# sucC (Succinate--CoA ligase [ADP-forming] subunit beta) in Staphylococcus aureus

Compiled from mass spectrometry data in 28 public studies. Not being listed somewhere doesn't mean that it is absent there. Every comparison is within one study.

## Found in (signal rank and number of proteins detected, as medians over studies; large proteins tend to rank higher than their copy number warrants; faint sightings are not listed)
- cultured cells | no. 100 of 1300 (22 studies, middle half 24 to 180)

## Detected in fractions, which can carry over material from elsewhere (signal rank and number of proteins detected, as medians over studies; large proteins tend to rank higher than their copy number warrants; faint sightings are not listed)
- cultured cells, cytoplasm | no. 19 of 730 (1 study)
- cultured cells, insoluble fraction | no. 49 of 600 (1 study)
- cultured cells, cell surface | no. 58 of 660 (2 studies, 22 to 93)
- cultured cells, culture medium | no. 110 of 590 (3 studies, 17 to 400)

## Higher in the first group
- A549 cell infection environment vs TSB medium — ciprofloxacin-resistant Staphylococcus aureus (strain NCTC 8325 background) — 2.2x (n=3)
- A549 cell infection environment vs TSB medium — ciprofloxacin-sensitive Staphylococcus aureus (strain NCTC 8325 background) — 1.5x (n=3)
- monensin-resistant mutant 1 vs susceptible parent strain — Staphylococcus aureus USA300 JE2 strains grown in Mueller-Hinton broth — 1.5x (n=2)
- monensin-resistant mutant 2 vs susceptible parent strain — Staphylococcus aureus USA300 JE2 strains grown in Mueller-Hinton broth — 1.4x (n=2)
- 6 h vs 3 h of growth — cells of Staphylococcus aureus USA300 LAC grown in TSB — 2x (n=4)
- 16 h vs 3 h of growth — cells of Staphylococcus aureus USA300 LAC grown in TSB — 2.9x (n=4)
- 6 h vs 3 h of growth — secreted proteins from Staphylococcus aureus USA300 LAC cultures grown in TSB — 1.7x (n=4)
- 16 h vs 3 h of growth — secreted proteins from Staphylococcus aureus USA300 LAC cultures grown in TSB — 2.2x (n=4)
- SS1045B (0.5 uM, 18 h) vs DMSO vehicle — culture supernatant (secretome) of methicillin-resistant Staphylococcus aureus MRSA-1369 grown in chemically defined medium — 1.4x (n=3)

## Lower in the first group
- 500 µM 2,2-dipyridyl (6 h) vs untreated — Staphylococcus aureus USA300 LAC wild-type cells grown in TSB — 3.6x (n=3)
- cefazolin (16 µg/mL) vs untreated — Staphylococcus aureus USA300 JE2 cultures in BHI broth — 1.8x (n=3)
- TiO2 nanotube surface vs plain 3D-printed titanium surface — Staphylococcus aureus NCTC 8325 bacteria adhered to 3D-printed Ti-6Al-4V ELI surfaces for 8 h — 2x (n=3)

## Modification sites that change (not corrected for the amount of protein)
- T131 phosphorylation (Q2FZ37): acidic pH 5.5 vs pH 7.4, wild type — Staphylococcus aureus NCTC 8325 cells — 4.8x higher (n=4)